== Arabidopsis thaliana PDX11 – Pyridoxal 5'-phosphate synthase subunit PDX1.1 ==

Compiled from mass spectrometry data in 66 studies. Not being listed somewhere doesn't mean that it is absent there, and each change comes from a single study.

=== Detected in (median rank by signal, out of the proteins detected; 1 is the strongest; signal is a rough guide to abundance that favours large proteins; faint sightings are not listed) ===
seedling | no. 240 of 3900 (18 studies, middle half 200 to 440)
seedling (Arabidopsis thaliana with Actinacidiphila cocklensis) | no. 190 of 2400 (1 study)
seedling (Arabidopsis thaliana with Actinacidiphila bryophytorum) | no. 190 of 2400 (1 study)
shoot | no. 360 of 4100 (6 studies, 120 to 500)
leaf epidermis | no. 350 of 3700 (1 study)
rosette | no. 320 of 2500 (5 studies, 160 to 580)
leaf | no. 330 of 2300 (16 studies, middle half 220 to 490)
whole plant | no. 500 of 4600 (5 studies, 310 to 1700)
leaf epidermis (Arabidopsis thaliana with Fusarium graminearum) | no. 460 of 3600 (1 study)
seed | no. 1000 of 7800 (1 study)
root | no. 920 of 6600 (3 studies, 390 to 1500)
cultured cells | no. 1400 of 3500 (3 studies, 1200 to 2000)
cell suspension culture | no. 3000 of 4800 (1 study)

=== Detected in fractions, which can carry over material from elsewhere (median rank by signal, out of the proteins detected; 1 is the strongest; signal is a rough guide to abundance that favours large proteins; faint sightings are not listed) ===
leaf, ammonium sulfate fraction | no. 220 of 1300 (1 study)
cotyledon, soluble fraction | no. 280 of 1800 (1 study)
cell suspension culture, soluble fraction | no. 550 of 6000 (1 study)
hypocotyl, cytosol | no. 470 of 2900 (1 study)
leaf, cell wall | no. 440 of 2300 (1 study)
leaf, membranes | no. 560 of 2600 (1 study)
chloroplasts | no. 920 of 3700 (1 study)

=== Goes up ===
simultaneous copper and iron deficiency vs control — rosette leaves of hydroponically grown Arabidopsis thaliana Col-0 plants — 1.7-fold (n=4)
24 h high light vs control light, wild type — leaves of five-week-old Arabidopsis thaliana plants — 1.5-fold (n=3)
26 h vs 6 h after imbibition — seeds of Arabidopsis thaliana Col-0 — 6.1-fold (n=3)
48 h vs 26 h after imbibition — seeds of Arabidopsis thaliana Col-0 — 2.8-fold (n=3)
imbibed (48 h) vs after-ripened seeds, monosomal fraction — seeds of Arabidopsis thaliana accession Col-0 — 7-fold (n=3)
imbibed (48 h) vs freshly harvested seeds, polysomal fraction — seeds of Arabidopsis thaliana accession Col-0 — 12-fold (n=3)
imbibed (48 h) vs after-ripened seeds, monosomal fraction — seeds of Arabidopsis thaliana accession Cvi-0 — 2.7-fold (n=3)
8 h white light vs 0 h (etiolated) — whole seedlings of Arabidopsis thaliana Col-0 grown 3 days in the dark — 1.6-fold (n=3)
12 h white light vs 0 h (etiolated) — whole seedlings of Arabidopsis thaliana Col-0 grown 3 days in the dark — 1.6-fold (n=3)
24 h white light vs 0 h (etiolated) — whole seedlings of Arabidopsis thaliana Col-0 grown 3 days in the dark — 2.8-fold (n=3)
48 h white light vs 0 h (etiolated) — whole seedlings of Arabidopsis thaliana Col-0 grown 3 days in the dark — 3.9-fold (n=3); this study has 2 more such comparisons
light-grown vs dark-grown — Arabidopsis thaliana cell suspension cultures — 8.3-fold (n=4)

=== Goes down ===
pNHP1 line vs wild type — leaves of 28-day-old Arabidopsis thaliana plants — 1.6-fold (n=3)
pNHP2 line vs wild type — leaves of 28-day-old Arabidopsis thaliana plants — 1.8-fold (n=3)
Cvi-0 vs Col-0, imbibed seeds, polysomal fraction — seeds of Arabidopsis thaliana accession Cvi-0 vs seeds of Arabidopsis thaliana accession Col-0 — 2-fold (n=3)
150 mM NaCl for 2 days vs untreated, in Col-0 — seedlings of Arabidopsis thaliana Col-0 — 2.1-fold (n=3)
150 mM NaCl for 2 days vs untreated, in bes1-D — seedlings of Arabidopsis thaliana bes1-D mutant — 2.1-fold (n=3)
lincomycin vs untreated, in Col-0 — 6-day-old Arabidopsis thaliana Col-0 seedlings — 2.3-fold (n=3)
lincomycin vs untreated, in gun1-102 mutant — 6-day-old Arabidopsis thaliana gun1-102 mutant seedlings — 2.6-fold (n=3)
carbon starvation vs control with carbon — Arabidopsis thaliana Col-0 plants — 1.6-fold (n=4)
nitrogen starvation vs control with nitrogen — Arabidopsis thaliana Col-0 plants — 4.2-fold (n=4)
nitrogen starvation vs control with nitrogen, in atg5 knockout — Arabidopsis thaliana plants — 3-fold (n=4)
nitrogen starvation vs control with nitrogen, in atg7 knockout — Arabidopsis thaliana plants — 3.5-fold (n=4)
nitrogen starvation vs control with nitrogen, in atg8 nine-gene mutant — Arabidopsis thaliana plants — 3.2-fold (n=4)

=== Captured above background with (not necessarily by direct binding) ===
GFP-FREE1 pull-down vs GFP alone — anti-GFP pull-downs from Arabidopsis thaliana seedlings — quantified only in GFP-FREE1 (n=3)

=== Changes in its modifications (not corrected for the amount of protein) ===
K85 ubiquitination (K-ε-GG) (O80448): dexamethasone (10 µM, 6 h, VND7 induction) vs mock, in VND7-VP16-GR line — 10-day-old Arabidopsis thaliana seedlings — 2-fold lower (n=4)